## Palmitoyltransferase PFA4 (PFA4) in Saccharomyces cerevisiae

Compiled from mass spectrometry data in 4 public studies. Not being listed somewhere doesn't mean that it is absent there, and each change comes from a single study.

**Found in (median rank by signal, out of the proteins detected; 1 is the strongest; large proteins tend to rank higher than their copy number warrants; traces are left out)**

- cultured cells  no. 3300 of 5100 (2 studies, 2900 to 3700)

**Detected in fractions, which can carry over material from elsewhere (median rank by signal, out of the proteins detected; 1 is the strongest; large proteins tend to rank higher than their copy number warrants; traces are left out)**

- cultured cells, ER membranes, Rtn1 immunoisolation  no. 460 of 1600 (1 study)

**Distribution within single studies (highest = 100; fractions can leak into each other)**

- fractions of cultured cells: ER membranes, Rtn1 immunoisolation 100, carbonate-washed membranes 16, crude membranes 6, whole 3

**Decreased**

- clarified lysate of Saccharomyces cerevisiae BY4742 cells from log-phase culture; desiccated and rehydrated soluble fraction vs total lysate: quantified only in total lysate (n=3)

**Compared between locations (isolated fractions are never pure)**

- Saccharomyces cerevisiae cells expressing Elo3 bait grown in SCD complete medium; Elo3-isolated ER membranes vs whole cell lysate: 17x higher (n=3)
- Saccharomyces cerevisiae cells expressing Rtn1 bait grown in SCD complete medium; Rtn1-isolated ER membranes vs whole cell lysate: 16x higher (n=3)